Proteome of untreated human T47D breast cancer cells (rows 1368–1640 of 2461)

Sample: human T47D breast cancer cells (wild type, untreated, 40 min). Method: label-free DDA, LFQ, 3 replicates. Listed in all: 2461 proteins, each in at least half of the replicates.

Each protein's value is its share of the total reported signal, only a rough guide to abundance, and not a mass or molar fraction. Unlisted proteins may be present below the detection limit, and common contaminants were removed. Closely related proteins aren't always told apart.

BLMH [Q13867]: 69 ppm; INPP4B [O15327]: 69 ppm; MPI [P34949]: 69 ppm; POFUT1 [Q9H488]: 69 ppm; MAN1B1 [Q9UKM7]: 69 ppm; CELF1 [Q92879]: 69 ppm; EWSR1 [Q01844]: 69 ppm; RAB8A/RAB8B [P61006]: 69 ppm; MRPL47 [Q9HD33]: 69 ppm; UBXN7 [O94888]: 69 ppm; FAM114A2 [Q9NRY5]: 69 ppm; SRM [P19623]: 69 ppm; ATP6AP1 [Q15904]: 69 ppm.
TXNDC12 [O95881]: 69 ppm; INF2 [Q27J81]: 69 ppm; SMC4 [Q9NTJ3]: 68 ppm; RHOT2 [Q8IXI1]: 68 ppm; DRG1 [Q9Y295]: 68 ppm; SLC1A5 [Q15758]: 68 ppm; THRAP3 [Q9Y2W1]: 68 ppm; EIF3K [Q9UBQ5]: 68 ppm; LARS2 [Q15031]: 68 ppm; MGP [P08493]: 68 ppm; UBE4A [Q14139]: 68 ppm; MRPL28 [Q13084]: 68 ppm; UBE2K [P61086]: 68 ppm.
LLGL2 [Q6P1M3]: 68 ppm; PRPSAP1 [Q14558]: 68 ppm; HMGB3 [O15347]: 68 ppm; ATXN2L [Q8WWM7]: 68 ppm; SERPINA6 [P08185]: 68 ppm; SMC2 [O95347]: 68 ppm; RAB3GAP2 [Q9H2M9]: 68 ppm; RAB25 [P57735]: 68 ppm; HMOX2 [P30519]: 68 ppm; NFS1 [Q9Y697]: 67 ppm; EIF6 [P56537]: 67 ppm; MRPS16 [Q9Y3D3]: 67 ppm; LIN7C [Q9NUP9]: 67 ppm.
DPYSL2 [Q16555]: 67 ppm; BAIAP2 [Q9UQB8]: 67 ppm; BMS1 [Q14692]: 67 ppm; RAB5B [P61020]: 67 ppm; RFC4 [P35249]: 67 ppm; ABHD10 [Q9NUJ1]: 66 ppm; CASK [O14936]: 66 ppm; VASP [P50552]: 66 ppm; ADRM1 [Q16186]: 66 ppm; PKP3 [Q9Y446]: 66 ppm; MYEF2 [Q9P2K5]: 66 ppm; PRORP [O15091]: 66 ppm; NDUFA8 [P51970]: 66 ppm.
ZW10 [O43264]: 66 ppm; EIF2B5 [Q13144]: 66 ppm; CSNK2B [P67870]: 66 ppm; VRK1 [Q99986]: 66 ppm; BAG3 [O95817]: 66 ppm; FAM120A [Q9NZB2]: 65 ppm; DNAJA1 [P31689]: 65 ppm; TIMM50 [Q3ZCQ8]: 65 ppm; PTPN1 [P18031]: 65 ppm; CLTA [P09496]: 65 ppm; SRRM2 [Q9UQ35]: 65 ppm; EIF2B4 [Q9UI10]: 65 ppm; SUGT1 [Q9Y2Z0]: 65 ppm.
ACSL1 [P33121]: 65 ppm; UFD1 [Q92890]: 65 ppm; ISOC2 [Q96AB3]: 65 ppm; THUMPD1 [Q9NXG2]: 65 ppm; EIF5B [O60841]: 64 ppm; NCAPD2 [Q15021]: 64 ppm; PURB [Q96QR8]: 64 ppm; RAB1A [P62820]: 64 ppm; FDFT1 [P37268]: 64 ppm; TRNT1 [Q96Q11]: 64 ppm; NIBAN1 [Q9BZQ8]: 64 ppm; SURF1 [Q15526]: 64 ppm; SEMA3C [Q99985]: 64 ppm.
PIGS [Q96S52]: 64 ppm; PPP1CB [P62140]: 64 ppm; TTLL12 [Q14166]: 64 ppm; CUL3 [Q13618]: 63 ppm; PYCR3 [Q53H96]: 63 ppm; UCHL5 [Q9Y5K5]: 63 ppm; SNX3 [O60493]: 63 ppm; CPT2 [P23786]: 63 ppm; AP1S1 [P61966]: 63 ppm; ENSA [O43768]: 63 ppm; CYB5B [O43169]: 63 ppm; RAB11FIP1 [Q6WKZ4]: 63 ppm; BCAM [P50895]: 63 ppm.
BCAT2 [O15382]: 63 ppm; PRPF4 [O43172]: 63 ppm; AASDHPPT [Q9NRN7]: 63 ppm; GEMIN5 [Q8TEQ6]: 62 ppm; MSH2 [P43246]: 62 ppm; ANXA9 [O76027]: 62 ppm; TBC1D15 [Q8TC07]: 62 ppm; TUBG1/TUBG2 [P23258]: 62 ppm; ACOT13 [Q9NPJ3]: 62 ppm; VPS45 [Q9NRW7]: 62 ppm; EIF2AK2 [P19525]: 62 ppm; MRPL39 [Q9NYK5]: 62 ppm; MACROH2A2 [Q9P0M6]: 62 ppm.
LIG3 [P49916]: 62 ppm; PREP [P48147]: 62 ppm; NDUFA13 [Q9P0J0]: 61 ppm; SULT2B1 [O00204]: 61 ppm; ATP1B3 [P54709]: 61 ppm; ABCD3 [P28288]: 61 ppm; CCS [O14618]: 61 ppm; RUFY1 [Q96T51]: 61 ppm; RANBP2 [P49792]: 61 ppm; SAMM50 [Q9Y512]: 61 ppm; CSRP1 [P21291]: 61 ppm; EIF3G [O75821]: 61 ppm; NDUFS8 [O00217]: 60 ppm.
DBR1 [Q9UK59]: 60 ppm; TMBIM6 [F8VR05]: 60 ppm; MRTO4 [Q9UKD2]: 60 ppm; MRPS35 [P82673]: 60 ppm; FKBP1A [P62942]: 60 ppm; TSNAX [Q99598]: 60 ppm; FKBP10 [Q96AY3]: 60 ppm; SOD2 [P04179]: 60 ppm; DNAJA3 [Q96EY1]: 60 ppm; SPR [P35270]: 60 ppm; ABRACL [Q9P1F3]: 60 ppm; TUBA1C [Q9BQE3]: 60 ppm; PTCD3 [Q96EY7]: 60 ppm.
BPHL [Q86WA6]: 59 ppm; CWF19L1 [Q69YN2]: 59 ppm; MRPL45 [Q9BRJ2]: 59 ppm; CNPY2 [F8VXJ7]: 59 ppm; ATP6V1E1 [P36543]: 59 ppm; PDHX [O00330]: 59 ppm; NPC2 [P61916]: 59 ppm; PGRMC2 [O15173]: 59 ppm; HSPBP1 [Q9NZL4]: 59 ppm; NDUFA5 [Q16718]: 59 ppm; DHX30 [Q7L2E3]: 58 ppm; LSS [P48449]: 58 ppm; HARS2 [P49590]: 58 ppm.
UBE2D3 [P61077]: 58 ppm; ALDH2 [P05091]: 58 ppm; GET4 [Q7L5D6]: 58 ppm; ENAH [Q8N8S7]: 57 ppm; LRPAP1 [P30533]: 57 ppm; ARHGEF2 [Q92974]: 57 ppm; HIP1R [O75146]: 57 ppm; EIF2B1 [Q14232]: 57 ppm; PACSIN2 [Q9UNF0]: 57 ppm; POLR2B [P30876]: 57 ppm; SHTN1 [A0MZ66]: 57 ppm; PPIC [P45877]: 57 ppm; TIMM13 [Q9Y5L4]: 57 ppm.
SRRT [Q9BXP5]: 56 ppm; MAP2K2 [P36507]: 56 ppm; THOC2 [Q8NI27]: 56 ppm; AGK [Q53H12]: 56 ppm; TMT1A [Q9H8H3]: 56 ppm; NDUFB9 [Q9Y6M9]: 56 ppm; GOLGA3 [Q08378]: 56 ppm; ACP1 [P24666]: 56 ppm; TMEM43 [Q9BTV4]: 56 ppm; GAPVD1 [Q14C86]: 56 ppm; AACS [Q86V21]: 56 ppm; PFAS [O15067]: 56 ppm; FAM50A [Q14320]: 56 ppm.
RABGAP1 [Q9Y3P9]: 56 ppm; MRPL17 [Q9NRX2]: 56 ppm; CPSF7 [Q8N684]: 56 ppm; IST1 [P53990]: 56 ppm; NDUFB1 [O75438]: 55 ppm; NUBPL [Q8TB37]: 55 ppm; TOMM40 [O96008]: 55 ppm; PPP5C [P53041]: 55 ppm; TXN2 [Q99757]: 55 ppm; GCDH [Q92947]: 55 ppm; FAR1 [Q8WVX9]: 55 ppm; TM9SF4 [Q92544]: 55 ppm; LACTB2 [Q53H82]: 55 ppm.
DNAJC19 [Q96DA6]: 55 ppm; PTPRF [P10586]: 55 ppm; RPL37A [P61513]: 55 ppm; NDRG3 [Q9UGV2]: 55 ppm; ASL [P04424]: 55 ppm; UBQLN1 [Q9UMX0]: 55 ppm; MTX2 [O75431]: 55 ppm; NAA10 [P41227]: 54 ppm; EDC4 [Q6P2E9]: 54 ppm; TFF3 [Q07654]: 54 ppm; PABPN1/BCL2L2 [Q86U42]: 54 ppm; CLTB [P09497]: 54 ppm; ATP6V0A1 [Q93050]: 54 ppm.
TPP2 [P29144]: 54 ppm; VPS16 [Q9H269]: 54 ppm; FNTA [P49354]: 54 ppm; IKBKB [O14920]: 54 ppm; DNAJB1 [P25685]: 54 ppm; NT5C2 [P49902]: 53 ppm; HSPA4L [O95757]: 53 ppm; RBBP4 [Q09028]: 53 ppm; TMEM109 [Q9BVC6]: 53 ppm; DUT [P33316]: 53 ppm; CYC1 [P08574]: 53 ppm; TSG101 [Q99816]: 53 ppm; GMFB [P60983]: 53 ppm.
LIMA1 [Q9UHB6]: 53 ppm; ALDH16A1 [Q8IZ83]: 53 ppm; PACSIN3 [Q9UKS6]: 53 ppm; AGL [P35573]: 53 ppm; WFS1 [O76024]: 53 ppm; PRPF6 [O94906]: 53 ppm; RNPS1 [Q15287]: 53 ppm; CSTF3 [Q12996]: 53 ppm; L1RE1 [Q9UN81]: 53 ppm; NDUFV1 [P49821]: 53 ppm; AK3 [Q9UIJ7]: 52 ppm; RAB35 [Q15286]: 52 ppm; IFT25 [Q9Y547]: 52 ppm.
ARFIP1 [P53367]: 52 ppm; MRPS2 [Q9Y399]: 52 ppm; GOLGB1 [Q14789]: 52 ppm; DYNC1I2 [Q13409]: 52 ppm; SLC35A4 [L0R6Q1]: 52 ppm; LMCD1 [Q9NZU5]: 52 ppm; CUL1 [Q13616]: 52 ppm; TBCB [Q99426]: 52 ppm; KPNA6/KPNA5 [O60684]: 52 ppm; FADD [Q13158]: 52 ppm; P4HA1 [P13674]: 52 ppm; ACAA1 [P09110]: 52 ppm; PDCD11 [Q14690]: 52 ppm.
PMM2 [O15305]: 52 ppm; ITGA2 [P17301]: 52 ppm; CSK [P41240]: 52 ppm; STT3A [P46977]: 52 ppm; VPS25 [Q9BRG1]: 52 ppm; SNU13 [P55769]: 52 ppm; PRKACA/PRKACB [P17612]: 51 ppm; NAGLU [P54802]: 51 ppm; SCYL2 [Q6P3W7]: 51 ppm; ELAC2 [Q9BQ52]: 51 ppm; CD47 [Q08722]: 51 ppm; NFKB2 [Q00653]: 51 ppm; COPG2 [Q9UBF2]: 51 ppm.
SMC3 [Q9UQE7]: 51 ppm; UAP1 [Q16222]: 51 ppm; ERMP1 [Q7Z2K6]: 51 ppm; SGTA [O43765]: 50 ppm; MAPK3 [P27361]: 50 ppm; ACAP2 [Q15057]: 50 ppm; PRODH [O43272]: 50 ppm; MYO5C [Q9NQX4]: 50 ppm; TSPO [P30536]: 50 ppm; MRPS5 [P82675]: 50 ppm; NUDCD1 [Q96RS6]: 50 ppm; TBL2 [Q9Y4P3]: 50 ppm; UBE2M [P61081]: 50 ppm.
TOMM5 [Q8N4H5]: 50 ppm; LAMTOR2 [Q9Y2Q5]: 50 ppm; ATPAF1 [Q5TC12]: 50 ppm; HEBP2 [Q9Y5Z4]: 50 ppm; PSMD9 [O00233]: 50 ppm; ITGAV [P06756]: 50 ppm; CDK2 [P24941]: 50 ppm; PPP2R5A [Q15172]: 49 ppm; PPID [Q08752]: 49 ppm; RCN2 [Q14257]: 49 ppm; VAV2 [P52735]: 49 ppm; GMPPB [Q9Y5P6]: 49 ppm; RANBP3 [Q9H6Z4]: 49 ppm.